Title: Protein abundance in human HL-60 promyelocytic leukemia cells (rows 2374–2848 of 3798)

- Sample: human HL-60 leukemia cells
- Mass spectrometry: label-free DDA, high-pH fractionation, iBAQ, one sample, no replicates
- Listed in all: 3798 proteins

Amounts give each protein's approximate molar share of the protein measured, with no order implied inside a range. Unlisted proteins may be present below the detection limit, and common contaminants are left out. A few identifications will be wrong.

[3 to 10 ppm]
Iron-sulfur clusters transporter ABCB7, mitochondrial (ABCB7); 3-ketoacyl-CoA thiolase, peroxisomal (ACAA1); Complex I assembly factor ACAD9, mitochondrial (ACAD9); Golgi resident protein GCP60 (ACBD3); Acyl-CoA-binding domain-containing protein 6 (ACBD6); Peroxisomal acyl-coenzyme A oxidase 1 (ACOX1); Actin-related protein 8 (ACTR8); Arf-GAP with dual PH domain-containing protein 1 (ADAP1); Zinc finger protein AEBP2 (AEBP2); Mitochondrial inner membrane m-AAA protease component AFG3L2 (AFG3L2); Glycogen debranching enzyme (AGL); A-kinase anchor protein 1, mitochondrial (AKAP1); Dolichyl-phosphate beta-glucosyltransferase (ALG5); Alpha-1,2-mannosyltransferase ALG9 (ALG9); Anaphase-promoting complex subunit 11 (ANAPC11).
Anaphase-promoting complex subunit 4 (ANAPC4); Anaphase-promoting complex subunit 7 (ANAPC7); Rabankyrin-5 (ANKFY1); Ankyrin repeat and MYND domain-containing protein 2 (ANKMY2); Ankyrin repeat domain-containing protein 17 (ANKRD17); AP-2 complex subunit alpha-2 (AP2A2); AP-3 complex subunit beta-1 (AP3B1); AP-4 complex subunit beta-1 (AP4B1); Apoptotic protease-activating factor 1 (APAF1); MICOS complex subunit MIC27 (APOOL); Serine/threonine-protein kinase A-Raf (ARAF); Arf-GAP with Rho-GAP domain, ANK repeat and PH domain-containing protein 1 (ARAP1); Brefeldin A-inhibited guanine nucleotide-exchange protein 1 (ARFGEF1); Brefeldin A-inhibited guanine nucleotide-exchange protein 2 (ARFGEF2); Arfaptin-1 (ARFIP1).
Rho GTPase-activating protein 27 (ARHGAP27); Rho guanine nucleotide exchange factor 7 (ARHGEF7); Armadillo repeat-containing protein 8 (ARMC8); Set1/Ash2 histone methyltransferase complex subunit ASH2 (ASH2L); Cyclic AMP-dependent transcription factor ATF-2 (ATF2); Cyclic AMP-dependent transcription factor ATF-6 beta (ATF6B); Activating transcription factor 7-interacting protein 1 (ATF7IP); Plasma membrane calcium-transporting ATPase 4 (ATP2B4); Calcium-transporting ATPase type 2C member 1 (ATP2C1); Late secretory pathway protein AVL9 homolog (AVL9); cDNA FLJ55560, highly similar to Retinal dehydrogenase 2 (B4DH89); Ubiquitin carboxyl-terminal hydrolase BAP1 (BAP1); 2-oxoisovalerate dehydrogenase subunit alpha, mitochondrial (BCKDHA); Protein bicaudal D homolog 2 (BICD2); BMP-2-inducible protein kinase (BMP2K).
Bromodomain-containing protein 4 (BRD4); C2 domain-containing protein 5 (C2CD5); Histone-arginine methyltransferase CARM1 (CARM1); Cysteine--tRNA ligase, cytoplasmic (CARS1); Chromobox protein homolog 8 (CBX8); Coiled-coil and C2 domain-containing protein 1A (CC2D1A); Coiled-coil domain-containing protein 117 (CCDC117); Coiled-coil domain-containing protein 134 (CCDC134); Coiled-coil domain-containing protein 137 (CCDC137); Coiled-coil domain-containing protein 86 (CCDC86); Cyclin-A2 (CCNA2); G2/mitotic-specific cyclin-B2 (CCNB2); Cyclin-H (CCNH); Cyclin-K (CCNK); CD2-associated protein (CD2AP).
Cell division cycle protein 20 homolog (CDC20); Cell division cycle protein 23 homolog (CDC23); Cell division cycle protein 27 homolog (CDC27); Cell division cycle-associated protein 3 (CDCA3); Cadherin-19 (CDH19); Threonylcarbamoyladenosine tRNA methylthiotransferase (CDKAL1); Centromere protein V (CENPV); Centrosomal protein of 85 kDa (CEP85); Protein cholesin (CHLSN); Rab proteins geranylgeranyltransferase component A 2 (CHML); Inhibitor of nuclear factor kappa-B kinase subunit alpha (CHUK); Cytosolic iron-sulfur assembly component 3 (CIAO3); Cyclin-dependent kinase 2-interacting protein (CINP); H(+)/Cl(-) exchange transporter 3 (CLCN3); Chloride intracellular channel protein 4 (CLIC4).
Putative lipid scramblase CLPTM1 (CLPTM1); Lipid scramblase CLPTM1L (CLPTM1L); Calponin-2 (CNN2); Metal transporter CNNM3 (CNNM3); CCR4-NOT transcription complex subunit 6-like (CNOT6L); Conserved oligomeric Golgi complex subunit 2 (COG2); Conserved oligomeric Golgi complex subunit 3 (COG3); COMM domain-containing protein 3 (COMMD3); Crooked neck-like protein 1 (CRNKL1); Casein kinase I isoform delta (CSNK1D); Cleavage stimulation factor subunit 3 (CSTF3); RNA polymerase-associated protein CTR9 homolog (CTR9); Cytoplasmic tRNA 2-thiolation protein 1 (CTU1); Cytoplasmic tRNA 2-thiolation protein 2 (CTU2); Cullin-1 (CUL1).
Cytoplasmic FMR1-interacting protein 1 (CYFIP1); Cytohesin-1 (CYTH1); Diacylglycerol lipase-beta (DAGLB); Lariat debranching enzyme (DBR1); Lipoamide acyltransferase component of branched-chain alpha-keto acid dehydrogenase complex, mitochondrial (DBT); DDB1- and CUL4-associated factor 10 (DCAF10); DDB1- and CUL4-associated factor 13 (DCAF13); DDB1- and CUL4-associated factor 7 (DCAF7); Probable ATP-dependent RNA helicase DDX10 (DDX10); ATP-dependent RNA helicase DDX19A (DDX19A); Probable ATP-dependent RNA helicase DDX20 (DDX20); Probable ATP-dependent RNA helicase DDX23 (DDX23); ATP-dependent DNA helicase DDX31 (DDX31); ATP-dependent RNA helicase DDX54 (DDX54); Decreased expression in renal and prostate cancer protein (DERPC).
ATP-dependent RNA helicase DHX33 (DHX33); Pre-mRNA-splicing factor ATP-dependent RNA helicase PRP16 (DHX38); Probable ATP-dependent RNA helicase DHX40 (DHX40); ATP-dependent RNA helicase DHX8 (DHX8); Endoribonuclease Dicer (DICER1); Death-inducer obliterator 1 (DIDO1); glutaminase (DKFZp686O15119); Disks large-associated protein 5 (DLGAP5); Dihydropyrimidinase-related protein 2 (DPYSL2); Segment polarity protein dishevelled homolog DVL-2 (DVL2); Cytoplasmic dynein 1 light intermediate chain 2 (DYNC1LI2); Protein ecdysoneless homolog (ECD); Polycomb protein EED (EED); Translation initiation factor eIF2B subunit gamma (EIF2B3); Eukaryotic translation initiation factor 2D (EIF2D).
RNA polymerase II elongation factor ELL (ELL); Embigin (EMB); Echinoderm microtubule-associated protein-like 3 (EML3); Echinoderm microtubule-associated protein-like 4 (EML4); BRCA2-interacting transcriptional repressor EMSY (EMSY); E1A-binding protein p400 (EP400); Protein 4.1 (EPB41); Band 4.1-like protein 5 (EPB41L5); Endoplasmic reticulum aminopeptidase 1 (ERAP1); ELKS/Rab6-interacting/CAST family member 1 (ERC1/ERC2); DNA repair endonuclease XPF (ERCC4); Electron transfer flavoprotein-ubiquinone oxidoreductase, mitochondrial (ETFDH); Exonuclease 3'-5' domain-containing protein 2 (EXD2); Exocyst complex component 1 (EXOC1); Exocyst complex component 4 (EXOC4).
Exocyst complex component 7 (EXOC7); Protein FAM136A (FAM136A); Protein FAM50A (FAM50A); FAST kinase domain-containing protein 1, mitochondrial (FASTKD1); FAST kinase domain-containing protein 2, mitochondrial (FASTKD2); F-box only protein 3 (FBXO3); F-box only protein 6 (FBXO6); F-box/WD repeat-containing protein 11 (FBXW11); Formin-like protein 1 (FMNL1); Cyclin-G-associated kinase (GAK); Polypeptide N-acetylgalactosaminyltransferase 14 (GALNT14); Golgi-specific brefeldin A-resistance guanine nucleotide exchange factor 1 (GBF1); Ganglioside-induced differentiation-associated protein 2 (GDAP2); Gem-associated protein 4 (GEMIN4); Ribosome-releasing factor 2, mitochondrial (GFM2).
ADP-ribosylation factor-binding protein GGA3 (GGA3); Glomulin (GLMN); Cytokine-like nuclear factor N-PAC (GLYR1); GEM-interacting protein (GMIP); Mannose-1-phosphate guanylyltransferase regulatory subunit alpha (GMPPA); GMP reductase 1 (GMPR); Guanine nucleotide-binding protein subunit beta-like protein 1 (GNB1L); Bifunctional UDP-N-acetylglucosamine 2-epimerase/N-acetylmannosamine kinase (GNE); Guanine nucleotide-binding protein-like 1 (GNL1); Golgin subfamily A member 2 (GOLGA2); Golgin subfamily A member 5 (GOLGA5); Golgin subfamily B member 1 (GOLGB1); Golgi phosphoprotein 3-like (GOLPH3L); Golgi-associated PDZ and coiled-coil motif-containing protein (GOPC); G patch domain-containing protein 8 (GPATCH8).
G-patch domain and KOW motifs-containing protein (GPKOW); GRIP1-associated protein 1 (GRIPAP1); G protein-coupled receptor kinase 6 (GRK6); General transcription factor IIF subunit 2 (GTF2F2); General transcription factor 3C polypeptide 1 (GTF3C1); General transcription factor 3C polypeptide 5 (GTF3C5); Translation factor GUF1, mitochondrial (GUF1); Very-long-chain (3R)-3-hydroxyacyl-CoA dehydratase 2 (HACD2); HAUS augmin-like complex subunit 3 (HAUS3); Histone deacetylase 3 (HDAC3); Histone deacetylase 4 (HDAC4); Histone deacetylase 7 (HDAC7); HEAT repeat-containing protein 5B (HEATR5B); E3 ubiquitin-protein ligase HECTD1 (HECTD1); Probable E3 ubiquitin-protein ligase HERC4 (HERC4).
Hexokinase-1 (HK1); SWI/SNF-related matrix-associated actin-dependent regulator of chromatin subfamily E member 1-related (HMG20B); Protein Hook homolog 3 (HOOK3); BLOC-2 complex member HPS6 (HPS6); HCLS1-binding protein 3 (HS1BP3); Isocitrate dehydrogenase [NAD] subunit beta, mitochondrial (IDH3B); Gamma-interferon-inducible protein 16 (IFI16); Intraflagellar transport protein 25 homolog (IFT25); Cytokine receptor common subunit gamma (IL2RG); Scaffold protein ILK (ILK); 2-hydroxyacyl-CoA lyase 2 (ILVBL); Inositol polyphosphate-4-phosphatase type I A (INPP4A); Inositol polyphosphate 4-phosphatase type II (INPP4B); Type II inositol 1,4,5-trisphosphate 5-phosphatase (INPP5B); Integrator complex subunit 1 (INTS1).
Integrator complex subunit 2 (INTS2); Integrator complex subunit 4 (INTS4); Importin-13 (IPO13); Importin-9 (IPO9); Ras GTPase-activating-like protein IQGAP2 (IQGAP2); Iron-responsive element-binding protein 2 (IREB2); Interferon-stimulated 20 kDa exonuclease-like 2 (ISG20L2); Integrin alpha-4 (ITGA4); Integrin alpha-L (ITGAL); Integrin alpha-M (ITGAM); Bifunctional arginine demethylase and lysyl-hydroxylase JMJD6 (JMJD6); Katanin p80 WD40 repeat-containing subunit B1 (KATNB1); Lysine-specific demethylase 2A (KDM2A); Lysine-specific demethylase 5C (KDM5C); Kelch-like ECH-associated protein 1 (KEAP1).
KH homology domain-containing protein 4 (KHDC4); Kinesin light chain 2 (KLC2); Kelch domain-containing protein 3 (KLHDC3); Kelch domain-containing protein 4 (KLHDC4); Protein KRI1 homolog (KRI1); LIM domain kinase 2 (LIMK2); Rhombotin-2 (LMO2); Acyl-CoA:lysophosphatidylglycerol acyltransferase 1 (LPGAT1); Leucine-rich repeat and calponin homology domain-containing protein 1 (LRCH1); Leucine-rich repeat-containing protein 57 (LRRC57); Leucine-rich repeat flightless-interacting protein 2 (LRRFIP2); Lymphocyte-specific protein 1 (LSP1); Protein LTV1 homolog (LTV1); Protein LZIC (LZIC); Microtubule-actin cross-linking factor 1, isoforms 1/2/3/4/5 (MACF1).
Endoplasmic reticulum mannosyl-oligosaccharide 1,2-alpha-mannosidase (MAN1B1); Alpha-mannosidase 2 (MAN2A1); Alpha-mannosidase 2x (MAN2A2); Dual specificity mitogen-activated protein kinase kinase 7 (MAP2K7); Mitogen-activated protein kinase 10 (MAPK10); Serine/threonine-protein kinase MARK2 (MARK2); Microtubule-associated serine/threonine-protein kinase 2 (MAST2); Microspherule protein 1 (MCRS1); Methionine aminopeptidase 1 (METAP1); Alpha-1,6-mannosyl-glycoprotein 2-beta-N-acetylglucosaminyltransferase (MGAT2); Melanoma inhibitory activity protein 2 (MIA2); MICAL-like protein 2 (MICALL2); Mitochondrial dynamics protein MIEF1 (MIEF1); DNA mismatch repair protein Mlh1 (MLH1); Mixed lineage kinase domain-like protein (MLKL).
Vacuolar fusion protein MON1 homolog B (MON1B); Large ribosomal subunit protein mL65 (MRPS30); Small ribosomal subunit protein uS5m (MRPS5); Mitochondrial ribosome-associated GTPase 2 (MTG2); Myotubularin (MTM1); Myotubularin-related protein 9 (MTMR9); Methionine synthase (MTR); Asparaginyl-tRNA synthetase (NARS2); Condensin complex subunit 2 (NCAPH); Natural cytotoxicity triggering receptor 3 ligand 1 (NCR3LG1); Kinetochore protein NDC80 homolog (NDC80); Nuclear distribution protein nudE homolog 1 (NDE1); Complex I intermediate-associated protein 30, mitochondrial (NDUFAF1); Adaptin ear-binding coat-associated protein 1 (NECAP1); Protein NEDD1 (NEDD1).
Negative elongation factor C/D (NELFCD); Nuclear factor related to kappa-B-binding protein (NFRKB); N-glycanase 1 (NGLY1); NF-kappa-B-repressing factor (NKRF); Neurolysin, mitochondrial (NLN); Nucleolar complex protein 2 homolog (NOC2L); Nucleolar complex protein 4 homolog (NOC4L); Nocturnin (NOCT); Nucleolar protein 11 (NOL11); Nucleolar protein 9 (NOP9); GATOR1 complex protein NPRL3 (NPRL3); Glucocorticoid receptor (NR3C1); 5'-nucleotidase domain-containing protein 3 (NT5DC3); Oxidized purine nucleoside triphosphate hydrolase (NUDT1); Nucleotide triphosphate diphosphatase NUDT15 (NUDT15).
Protein numb homolog (NUMB); Nucleoporin NUP188 (NUP188); Nuclear RNA export factor 1 (NXF1); Origin recognition complex subunit 1 (ORC1); Origin recognition complex subunit 3 (ORC3); Protein OS-9 (OS9); Deubiquitinase OTUD6B (OTUD6B); Oxidation resistance protein 1 (OXR1); 3-oxoacyl-[acyl-carrier-protein] synthase, mitochondrial (OXSM); Paladin (PALD1); PAN2-PAN3 deadenylation complex subunit PAN3 (PAN3); Poly(ADP-ribose) glycohydrolase (PARG); Pre-B-cell leukemia transcription factor 2 (PBX2); Phosphoenolpyruvate carboxykinase [GTP], mitochondrial (PCK2); Programmed cell death protein 2-like (PDCD2L).
PDZ and LIM domain protein 5 (PDLIM5); Putative 3-phosphoinositide-dependent protein kinase 2 (PDPK2P/PDPK1); ATP-dependent 6-phosphofructokinase, muscle type (PFKM); Polyhomeotic-like protein 2 (PHC2); PHD finger protein 14 (PHF14); Phosphoinositide 3-kinase adapter protein 1 (PIK3AP1); Phosphatidylserine decarboxylase proenzyme, mitochondrial (PISD); Cytosolic phospholipase A2 (PLA2G4A); 1-phosphatidylinositol 4,5-bisphosphate phosphodiesterase gamma-2 (PLCG2); Pleckstrin homology domain-containing family A member 5 (PLEKHA5); Mismatch repair endonuclease PMS2 (PMS2); Protein O-glucosyltransferase 2 (POGLUT2); DNA-directed RNA polymerase III subunit RPC3 (POLR3C); DNA-directed RNA polymerase III subunit RPC4 (POLR3D); DNA-directed RNA polymerase, mitochondrial (POLRMT).
Liprin-alpha-1 (PPFIA1); Protein phosphatase 1H (PPM1H); Protoporphyrinogen oxidase (PPOX); Protein phosphatase 1 regulatory subunit 12A (PPP1R12A); Protein phosphatase 1 regulatory subunit 12C (PPP1R12C); Nuclear inhibitor of protein phosphatase 1 (PPP1R8); Serine/threonine-protein phosphatase 5 (PPP5C); Serine/threonine-protein phosphatase 6 catalytic subunit (PPP6C); Proline-rich protein PRCC (PRCC); Peroxiredoxin-2 (PRDX2); Protein kinase C iota type (PRKCI); Pre-mRNA-processing factor 40 homolog A (PRPF40A); Protein PRRC2A (PRRC2A); Prostaglandin reductase 1 (PTGR1); Protein-tyrosine kinase 2-beta (PTK2B).
Tyrosine-protein phosphatase non-receptor type 12 (PTPN12); Receptor-type tyrosine-protein phosphatase F (PTPRF); Pseudouridylate synthase 1 homolog (PUS1); Pseudouridylate synthase PUS7L (PUS7L); R3H domain-containing protein 1 (R3HDM1); Ras-related protein Rab-24 (RAB24); Rab3 GTPase-activating protein catalytic subunit (RAB3GAP1); DNA repair protein RAD51 homolog 3 (RAD51C); RAF proto-oncogene serine/threonine-protein kinase (RAF1); RNA guanine-N7 methyltransferase-activating subunit-like protein (RAMACL/RAMAC); Ran-binding protein 9 (RANBP9); Ras GTPase-activating protein 3 (RASA3); Retinoblastoma-binding protein 5 (RBBP5); Serine hydrolase RBBP9 (RBBP9); RNA-binding protein 12B (RBM12B).
RNA-binding protein 27 (RBM27); RNA-binding protein 33 (RBM33); Radixin (RDX); Telomere-associated protein RIF1 (RIF1); Ribonuclease H2 subunit B (RNASEH2B); E3 ubiquitin-protein ligase RNF113A (RNF113A); Rho-associated protein kinase 1 (ROCK1); Ribonuclease P protein subunit p40 (RPP40); Ribosomal protein S6 kinase alpha-3 (RPS6KA3); Pseudouridylate synthase RPUSD2 (RPUSD2); Ras-related GTP-binding protein C (RRAGC); Ribosomal RNA processing protein 36 homolog (RRP36); Lysine-specific demethylase 9 (RSBN1); Serine/Arginine-related protein 53 (RSRC1); RNA polymerase-associated protein RTF1 homolog (RTF1).
RNA transcription, translation and transport factor protein (RTRAF); Runt-related transcription factor 1 (RUNX1); Runt-related transcription factor 2 (RUNX2); DNA-binding protein SATB1 (SATB1); N-terminal kinase-like protein (SCYL1); Succinate dehydrogenase [ubiquinone] iron-sulfur subunit, mitochondrial (SDHB); Protein transport protein Sec23A (SEC23A); SEC23-interacting protein (SEC23IP); Protein transport protein Sec24A (SEC24A); Septin-8 (SEPTIN8); SH3KBP1-binding protein 1 (SHKBP1); Signal-induced proliferation-associated protein 1 (SIPA1); NAD-dependent protein deacetylase sirtuin-1 (SIRT1); NAD-dependent protein deacetylase sirtuin-2 (SIRT2); NAD-dependent protein deacylase sirtuin-6 (SIRT6).
Superkiller complex protein 2 (SKIC2); S-phase kinase-associated protein 2 (SKP2); Neutral amino acid transporter A (SLC1A4); Mitochondrial 2-oxoglutarate/malate carrier protein (SLC25A11); Peroxisomal membrane protein PMP34 (SLC25A17); Mitochondrial adenyl nucleotide antiporter SLC25A24 (SLC25A24); Long-chain fatty acid transport protein 2 (SLC27A2); Long-chain fatty acid transport protein 4 (SLC27A4); Solute carrier family 2, facilitated glucose transporter member 3 (SLC2A3/SLC2A14); Solute carrier family 35 member E1 (SLC35E1); Schlafen family member 11 (SLFN11/SLFN5); Mothers against decapentaplegic homolog 5 (SMAD5/SMAD1); SWI/SNF-related matrix-associated actin-dependent regulator of chromatin subfamily A member 2 (SMARCA2); Structural maintenance of chromosomes protein 5 (SMC5); Structural maintenance of chromosomes flexible hinge domain-containing protein 1 (SMCHD1).
Sterol O-acyltransferase 1 (SOAT1); C-Jun-amino-terminal kinase-interacting protein 4 (SPAG9); Kinetochore protein Spc25 (SPC25); SPRY domain-containing protein 7 (SPRYD7); Serine palmitoyltransferase 2 (SPTLC2); Protein SPT2 homolog (SPTY2D1); Serum response factor-binding protein 1 (SRFBP1); Single-stranded DNA-binding protein, mitochondrial (SSBP1); Beta-galactoside alpha-2,6-sialyltransferase 1 (ST6GAL1); Cohesin subunit SA-1 (STAG1); Signal transducing adapter molecule 2 (STAM2); Starch-binding domain-containing protein 1 (STBD1); Stimulator of interferon genes protein (STING1); Serine/threonine-protein kinase 38 (STK38); Striatin-4 (STRN4).
ATP-dependent RNA helicase SUPV3L1, mitochondrial (SUPV3L1); Polycomb protein SUZ12 (SUZ12); Symplekin (SYMPK); Synaptotagmin-like protein 1 (SYTL1); Translational activator of cytochrome c oxidase 1 (TACO1); Serine/threonine-protein kinase TAO3 (TAOK3); TBC1 domain family member 15 (TBC1D15); Transcription factor E2-alpha (TCF3); Telomere length regulation protein TEL2 homolog (TELO2); Terminal nucleotidyltransferase 4B (TENT4B); Testis-expressed protein 10 (TEX10); Testis-expressed protein 264 (TEX264); Dimethyladenosine transferase 2, mitochondrial (TFB2M); Protein TFG (TFG); TIP41-like protein (TIPRL).
TNFAIP3-interacting protein 1 (TNIP1); Transportin-2 (TNPO2); Mitochondrial import receptor subunit TOM40B (TOMM40L); TP53-binding protein 1 (TP53BP1); TNF receptor-associated factor 6 (TRAF6); TRAF-type zinc finger domain-containing protein 1 (TRAFD1); Trafficking protein particle complex subunit 11 (TRAPPC11); Trafficking protein particle complex subunit 8 (TRAPPC8); E3 ubiquitin-protein ligase TRIM33 (TRIM33); E3 ubiquitin-protein ligase TRIM56 (TRIM56); tRNA:m(4)X modification enzyme TRM13 homolog (TRMT13); tRNA (adenine(58)-N(1))-methyltransferase catalytic subunit TRMT61A (TRMT61A); CCA tRNA nucleotidyltransferase 1, mitochondrial (TRNT1); Transformation/transcription domain-associated protein (TRRAP); tRNA-splicing endonuclease subunit Sen34 (TSEN34).
Tumor susceptibility gene 101 protein (TSG101); Tetratricopeptide repeat protein 1 (TTC1); Tetratricopeptide repeat protein 38 (TTC38); S-adenosyl-L-methionine-dependent tRNA 4-demethylwyosine synthase TYW1 (TYW1); Ubiquitin-conjugating enzyme E2 J1 (UBE2J1); Ubiquitin-conjugating enzyme E2 Q1 (UBE2Q1); Ubiquitin conjugation factor E4 B (UBE4B); Ubiquilin-2 (UBQLN2); E3 ubiquitin-protein ligase UBR1 (UBR1); BRCA1-A complex subunit RAP80 (UIMC1); Protein unc-80 homolog (UNC80); Ubiquitin carboxyl-terminal hydrolase 15 (USP15); Ubiquitin carboxyl-terminal hydrolase 19 (USP19); Ubiquitin carboxyl-terminal hydrolase 25 (USP25); Ubiquitin carboxyl-terminal hydrolase 47 (USP47).
Small subunit processome component 20 homolog (UTP20); U3 small nucleolar RNA-associated protein 25 homolog (UTP25); Valine--tRNA ligase, mitochondrial (VARS2); Protein virilizer homolog (VIRMA); Vacuolar protein sorting-associated protein 33A (VPS33A); Vacuolar protein-sorting-associated protein 36 (VPS36); Vacuolar protein sorting-associated protein 37A (VPS37A); Vacuolar protein sorting-associated protein 4B (VPS4B); Vacuolar protein sorting-associated protein 51 homolog (VPS51); Serine/threonine-protein kinase VRK2 (VRK2); WASH complex subunit 2C (WASHC2C); WW domain-binding protein 11 (WBP11); WD repeat and coiled-coil-containing protein (WDCP); pre-mRNA 3' end processing protein WDR33 (WDR33); tRNA (guanine-N(7)-)-methyltransferase non-catalytic subunit WDR4 (WDR4).
WD repeat-containing protein 41 (WDR41); tRNA (34-2'-O)-methyltransferase regulator WDR6 (WDR6); WD repeat-containing protein 7 (WDR7); Protein Wiz (WIZ); NEDD4-like E3 ubiquitin-protein ligase WWP2 (WWP2); Xaa-Pro aminopeptidase 3 (XPNPEP3); Exportin-4 (XPO4); Exportin-6 (XPO6); Exportin-7 (XPO7); DNA repair protein XRCC1 (XRCC1); 3'-5' RNA helicase YTHDC2 (YTHDC2); Transcriptional repressor protein YY1 (YY1); Zinc finger CCCH domain-containing protein 11A (ZC3H11A/ZC3H11B); Zinc finger CCHC domain-containing protein 3 (ZCCHC3); Zinc finger CCHC domain-containing protein 8 (ZCCHC8).
Zinc finger CCCH-type with G patch domain-containing protein (ZGPAT); Zinc finger MYM-type protein 2 (ZMYM2); Zinc finger protein 384 (ZNF384); Zinc finger protein 420 (ZNF420); Cytoplasmic 60S subunit biogenesis factor ZNF622 (ZNF622); Zinc finger protein 638 (ZNF638); Zinc finger protein 668 (ZNF668); Zinc finger protein 687 (ZNF687); Zinc finger protein 787 (ZNF787); Box C/D snoRNA protein 1 (ZNHIT6).